# Homo sapiens B4DSU9 cDNA FLJ58421, highly similar to Cleavage and polyadenylation specificity factor 6

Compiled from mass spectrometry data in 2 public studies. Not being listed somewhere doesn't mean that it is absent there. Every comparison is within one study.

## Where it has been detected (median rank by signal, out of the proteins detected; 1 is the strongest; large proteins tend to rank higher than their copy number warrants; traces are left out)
* SEM cells  no. 1300 of 8100 (1 study)
* MAST109 cells  no. 2400 of 8700 (1 study)
* KCNR cells  no. 2700 of 8700 (1 study)
* Mast97 cells  no. 2900 of 8700 (1 study)